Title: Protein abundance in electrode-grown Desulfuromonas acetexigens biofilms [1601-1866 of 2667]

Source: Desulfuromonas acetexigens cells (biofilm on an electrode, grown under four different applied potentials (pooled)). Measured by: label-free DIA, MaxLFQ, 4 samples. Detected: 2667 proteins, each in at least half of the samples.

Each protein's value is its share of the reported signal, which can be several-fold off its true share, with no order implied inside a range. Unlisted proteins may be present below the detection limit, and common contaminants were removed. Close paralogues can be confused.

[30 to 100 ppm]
- ablA – L-lysine 2,3-aminomutase
- ald – Alanine dehydrogenase
- aroQ – 3-dehydroquinate dehydratase
- atpF – ATP synthase subunit b
- ccsB – C-type cytochrome biogenesis protein CcsB
- cysZ – Sulfate transporter CysZ
- dacA – Diadenylate cyclase
- dnaE – DNA polymerase III subunit alpha
- dusB – tRNA-dihydrouridine synthase
- FL622_00050 – Efflux RND transporter permease subunit
- FL622_00095 – UDP-2,3-diacylglucosamine diphosphatase
- FL622_00125 – Tetratricopeptide repeat protein
- FL622_00160 – MaoC family dehydratase
- FL622_00240 – EAL domain-containing protein
- FL622_00300 – Tetratricopeptide repeat protein
- FL622_00350 – Response regulator
- FL622_00390 – Portal protein
- FL622_00395 – Carboxysome shell carbonic anhydrase
- FL622_00485 – Lipoprotein
- FL622_00545 – histidine kinase
- FL622_00725 – Pseudouridine synthase
- FL622_00775 – Peptide-binding protein
- FL622_00785 – protein-tyrosine-phosphatase
- FL622_00870 – Uncharacterized protein
- FL622_00905 – ABC transporter permease
- FL622_01020 – FAD-dependent oxidoreductase
- FL622_01060 – Site-2 protease family protein
- FL622_01150 – DUF4388 domain-containing protein
- FL622_01155 – Response regulator
- FL622_01380 – histidine kinase
- FL622_01455 – RNA-binding protein
- FL622_01635 – Deoxyguanosinetriphosphate triphosphohydrolase-like protein
- FL622_01685 – CCA tRNA nucleotidyltransferase
- FL622_01695 – ABC transporter substrate-binding protein
- FL622_01705 – DmsE family decaheme c-type cytochrome
- FL622_01805 – Efflux RND transporter periplasmic adaptor subunit
- FL622_01830 – AAA family ATPase
- FL622_01970 – histidine kinase
- FL622_02070 – DUF342 domain-containing protein
- FL622_02135 – Phosphatidate cytidylyltransferase
- FL622_02400 – HNH nuclease family protein
- FL622_02415 – Uncharacterized protein
- FL622_02650 – CreA family protein
- FL622_02700 – NUDIX hydrolase
- FL622_02875 – HEPN domain-containing protein
- FL622_02885 – Toll/interleukin-1 receptor domain-containing protein
- FL622_03025 – Tetratricopeptide repeat protein
- FL622_03100 – OmpA family protein
- FL622_03280 – GAF domain-containing protein
- FL622_03320 – ABC-F family ATP-binding cassette domain-containing protein
- FL622_03340 – Diguanylate cyclase
- FL622_03480 – Cobalt-precorrin 5A hydrolase
- FL622_03495 – tRNA-dihydrouridine synthase
- FL622_03510 – ABC transporter ATP-binding protein
- FL622_03710 – MBL fold metallo-hydrolase
- FL622_03935 – PLP-dependent transferase
- FL622_03990 – DUF507 family protein
- FL622_04005 – AAA family ATPase
- FL622_04020 – Trk system potassium uptake protein
- FL622_04070 – TonB-dependent receptor
- FL622_04125 – Response regulator
- FL622_04190 – Carboxypeptidase regulatory-like domain-containing protein
- FL622_04370 – CAAX prenyl protease-related protein
- FL622_04435 – PEP-CTERM/exosortase system-associated acyltransferase
- FL622_04445 – Sigma-54-dependent Fis family transcriptional regulator
- FL622_04475 – Polysaccharide biosynthesis tyrosine autokinase
- FL622_04535 – Polysaccharide pyruvyl transferase family protein
- FL622_04545 – Glycosyltransferase family 1 protein
- FL622_04560 – Glycosyltransferase family 4 protein
- FL622_04590 – ATP-grasp domain-containing protein
- FL622_04660 – Ribbon-helix-helix protein, CopG family
- FL622_04710 – LysM peptidoglycan-binding domain-containing protein
- FL622_04730 – YeeE/YedE family protein
- FL622_04775 – Acyl-CoA thioesterase
- FL622_04835 – Fic family protein
- FL622_04840 – type I site-specific deoxyribonuclease
- FL622_04850 – Restriction endonuclease subunit S
- FL622_04905 – DUF2062 domain-containing protein
- FL622_04960 – Right-handed parallel beta-helix repeat-containing protein
- FL622_04980 – Sensor domain-containing diguanylate cyclase
- FL622_05005 – Thioredoxin family protein
- FL622_05070 – Restriction endonuclease subunit S
- FL622_05325 – Glycoside hydrolase family 2 catalytic domain-containing protein
- FL622_05475 – Polysaccharide deacetylase family protein
- FL622_05550 – C-type cytochrome
- FL622_05565 – M6 family metalloprotease domain-containing protein
- FL622_05720 – NlpC/P60 domain-containing protein
- FL622_05805 – Curli production assembly/transport component CsgG
- FL622_05830 – DUF3108 domain-containing protein
- FL622_05865 – Type II toxin-antitoxin system MqsA family antitoxin
- FL622_06030 – Toluene tolerance protein
- FL622_06225 – ROK family protein
- FL622_06280 – histidine kinase
- FL622_06305 – TrkA family potassium uptake protein
- FL622_06310 – TrkA family potassium uptake protein
- FL622_06335 – histidine kinase
- FL622_06605 – 5'-deoxynucleotidase
- FL622_06650 – DUF3488 domain-containing protein
- FL622_06700 – Zeta toxin domain-containing protein
- FL622_06730 – DUF1778 domain-containing protein
- FL622_06745 – DUF3047 domain-containing protein
- FL622_06750 – (Fe-S)-binding protein
- FL622_06830 – Dicarboxylate transport domain-containing protein
- FL622_06875 – Pyridoxamine 5'-phosphate oxidase family protein
- FL622_07015 – RelA/SpoT domain-containing protein
- FL622_07070 – Citrate synthase
- FL622_07230 – N-acetylneuraminic acid synthase
- FL622_07270 – Thiamine pyrophosphate enzyme TPP-binding domain-containing protein
- FL622_07295 – Glycoside hydrolase family 57
- FL622_07300 – HEPN domain-containing protein
- FL622_07305 – Nucleotidyltransferase domain-containing protein
- FL622_07395 – DUF4126 domain-containing protein
- FL622_07465 – Ni/Fe hydrogenase subunit alpha
- FL622_07480 – EAL domain-containing protein
- FL622_07585 – histidine kinase
- FL622_07895 – U32 family peptidase
- FL622_07970 – Radical SAM protein
- FL622_08080 – ABC transporter ATP-binding protein
- FL622_08085 – ABC transporter ATP-binding protein
- FL622_08220 – EAL domain-containing protein
- FL622_08240 – NADH:ubiquinone reductase (Na(+)-transporting) subunit B
- FL622_08310 – RDD domain-containing protein
- FL622_08500 – Radical SAM protein
- FL622_08565 – DUF2062 domain-containing protein
- FL622_08570 – Radical SAM protein
- FL622_08575 – Lipid biosynthesis B12-binding/radical SAM protein
- FL622_08615 – Molybdopterin oxidoreductase family protein
- FL622_08670 – DUF169 domain-containing protein
- FL622_08700 – Antitoxin
- FL622_08800 – Outer membrane lipoprotein carrier protein LolA
- FL622_08805 – MMPL family transporter
- FL622_08845 – DUF5320 domain-containing protein
- FL622_08885 – DUF89 family protein
- FL622_08925 – Helix-turn-helix transcriptional regulator
- FL622_08940 – Uncharacterized protein
- FL622_08950 – Class I SAM-dependent methyltransferase
- FL622_08995 – Uncharacterized protein
- FL622_09145 – PAS domain-containing protein
- FL622_09220 – Universal stress protein
- FL622_09230 – DUF2393 domain-containing protein
- FL622_09290 – PpiC domain-containing protein
- FL622_09425 – 4Fe-4S dicluster domain-containing protein
- FL622_09470 – Sigma-54-dependent Fis family transcriptional regulator
- FL622_09540 – Peptidyl-prolyl cis-trans isomerase
- FL622_09660 – Zinc dependent phospholipase C family protein
- FL622_09730 – Toll/interleukin-1 receptor domain-containing protein
- FL622_09790 – Response regulator
- FL622_09800 – histidine kinase
- FL622_09825 – ABC transporter ATP-binding protein
- FL622_10005 – Outer membrane lipoprotein Blc
- FL622_10015 – Type II toxin-antitoxin system RelE/ParE family toxin
- FL622_10060 – Diguanylate cyclase
- FL622_10080 – Patatin
- FL622_10210 – DivIVA domain-containing protein
- FL622_10235 – 4Fe-4S binding protein
- FL622_10280 – Spermidine synthase
- FL622_10355 – GGDEF domain-containing protein
- FL622_10440 – Cytochrome c
- FL622_10475 – HlyC/CorC family transporter
- FL622_10585 – CarD family transcriptional regulator
- FL622_10625 – Macro domain-containing protein
- FL622_10750 – Iron-containing alcohol dehydrogenase
- FL622_10760 – Type II toxin-antitoxin system HipA family toxin
- FL622_10895 – Pyridine nucleotide-disulfide oxidoreductase
- FL622_10900 – Potassium transporter TrkA
- FL622_10960 – Circularly permuted type 2 ATP-grasp protein
- FL622_11100 – Antitoxin
- FL622_11230 – Helicase
- FL622_11260 – Cation diffusion facilitator family transporter
- FL622_11470 – Transcriptional repressor
- FL622_11655 – Response regulator transcription factor
- FL622_11735 – Sigma-54-dependent Fis family transcriptional regulator
- FL622_11795 – Aldehyde dehydrogenase family protein
- FL622_11815 – Prepilin-type N-terminal cleavage/methylation domain-containing protein
- FL622_11820 – Prepilin-type N-terminal cleavage/methylation domain-containing protein
- FL622_11860 – Tetratricopeptide repeat protein
- FL622_12185 – AAA family ATPase
- FL622_12290 – Replication-associated recombination protein A
- FL622_12465 – MBL fold metallo-hydrolase
- FL622_12555 – Cyclic nucleotide-binding domain-containing protein
- FL622_12680 – Glycosyltransferase family 4 protein
- FL622_12770 – Class I SAM-dependent methyltransferase
- FL622_12905 – Type II toxin-antitoxin system RelE/ParE family toxin
- FL622_13050 – Peptidoglycan DD-metalloendopeptidase family protein
- FL622_13310 – TonB-dependent receptor plug domain-containing protein
- FL622_13340 – Uncharacterized protein
- FL622_13365 – DUF4398 domain-containing protein
- FL622_13430 – Porin
- FL622_13450 – L,D-transpeptidase family protein
- FL622_13470 – histidine kinase
- FL622_13475 – Sigma-54-dependent Fis family transcriptional regulator
- FL622_13505 – HDOD domain-containing protein
- FL622_13580 – ABC transporter permease subunit
- FL622_13760 – Type II toxin-antitoxin system RelE/ParE family toxin
- FL622_13770 – Type II toxin-antitoxin system RelE/ParE family toxin
- FL622_13815 – J domain-containing protein
- FL622_13825 – PHP domain-containing protein
- FL622_13925 – SdpI family protein
- FL622_13945 – NUDIX hydrolase
- FL622_13950 – Diacylglycerol kinase family lipid kinase
- FL622_13955 – LTA synthase family protein
- FL622_14020 – Type II toxin-antitoxin system RelE/ParE family toxin
- FL622_14255 – TonB family protein
- FL622_14265 – Methylenetetrahydrofolate reductase
- FL622_14550 – DUF4388 domain-containing protein
- FL622_14850 – DUF3343 domain-containing protein
- FL622_14895 – histidine kinase
- FL622_14925 – AI-2E family transporter
- FL622_15085 – FtsX-like permease family protein
- FL622_15095 – Erythromycin esterase family protein
- FL622_15160 – Nucleotidyltransferase domain-containing protein
- FL622_15260 – NUDIX hydrolase
- FL622_15450 – EAL domain-containing protein
- FL622_15475 – Type II toxin-antitoxin system RelE/ParE family toxin
- FL622_15515 – D-2-hydroxyacid dehydrogenase
- FL622_16050 – Tetratricopeptide repeat protein
- FL622_16125 – Uncharacterized protein
- FL622_16160 – pH regulation protein F
- FL622_16190 – Helix-turn-helix transcriptional regulator
- FL622_16355 – GGDEF domain-containing protein
- FL622_16370 – Methyl-accepting chemotaxis protein
- FL622_16470 – DEAD/DEAH box helicase
- FL622_16495 – Four helix bundle protein
- FL622_16585 – Molecular chaperone TorD family protein
- FL622_16690 – HAD-IC family P-type ATPase
- FL622_16715 – Diguanylate cyclase
- FL622_16820 – Type II toxin-antitoxin system HipA family toxin
- FL622_17230 – Mutator family transposase
- flgA – Flagellar basal body P-ring formation protein FlgA
- folP – Dihydropteroate synthase
- fur – Ferric uptake regulation protein
- gatC – Aspartyl/glutamyl-tRNA(Asn/Gln) amidotransferase subunit C
- glpK – Glycerol kinase
- gluQ – Glutamyl-Q tRNA(Asp) synthetase
- gmhB – D,D-heptose 1,7-bisphosphate phosphatase
- gmk – Guanylate kinase
- holA – DNA polymerase III subunit delta
- hypF – Carbamoyltransferase HypF
- ispE – 4-diphosphocytidyl-2-C-methyl-D-erythritol kinase
- kbl – 2-amino-3-ketobutyrate coenzyme A ligase
- miaA – tRNA dimethylallyltransferase
- mtaB – tRNA (N(6)-L-threonylcarbamoyladenosine(37)-C(2))-methylthiotransferase MtaB
- mutM – Formamidopyrimidine-DNA glycosylase
- nrfH – Cytochrome c nitrite reductase small subunit
- nudC – NAD(+) diphosphatase
- pgaA – Poly-beta-1,6 N-acetyl-D-glucosamine export porin PgaA
- ppk1 – Polyphosphate kinase
- queF – NADPH-dependent 7-cyano-7-deazaguanine reductase
- recG – ATP-dependent DNA helicase RecG
- rlmB – 23S rRNA (Guanosine(2251)-2'-O)-methyltransferase RlmB
- rsgA – Small ribosomal subunit biogenesis GTPase RsgA
- rsmB – 16S rRNA (cytosine(967)-C(5))-methyltransferase
- rsmD – 16S rRNA (Guanine(966)-N(2))-methyltransferase RsmD
- smc – Chromosome partition protein Smc
- tatA – Sec-independent protein translocase protein TatA
- tatC – Sec-independent protein translocase protein TatC
- tdh – L-threonine 3-dehydrogenase
- thiL – Thiamine-monophosphate kinase
- thpR – RNA 2',3'-cyclic phosphodiesterase
- trmJ – tRNA (cytidine/uridine-2'-O-)-methyltransferase TrmJ
- truA – tRNA pseudouridine synthase A
- tsaA – tRNA (N6-threonylcarbamoyladenosine(37)-N6)-methyltransferase TrmO
- tsaB – tRNA (Adenosine(37)-N6)-threonylcarbamoyltransferase complex dimerization subunit type 1 TsaB
- uppP – Undecaprenyl-diphosphatase
- uvrC – UvrABC system protein C
- ybaK – Cys-tRNA(Pro)/Cys-tRNA(Cys) deacylase